# HTH-type transcriptional regulator (BP0258), Bordetella pertussis [Q7W095]

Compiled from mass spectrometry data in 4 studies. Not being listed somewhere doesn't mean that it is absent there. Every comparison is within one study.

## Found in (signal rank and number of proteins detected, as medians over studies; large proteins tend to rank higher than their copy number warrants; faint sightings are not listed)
  cultured cells [rank 920 of 1900 (2 studies, 250 to 1600)]

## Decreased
  hfq deletion vs wild type, both in iron-replete medium — Bordetella pertussis Tohama I cultured in Steiner-Scholte medium — 8× (n=4)
  JN1 rplN 5'-UTR mutant vs wild type — Bordetella pertussis Tohama I bacterial cells grown in Stainer-Scholte medium — 2.2× (n=3)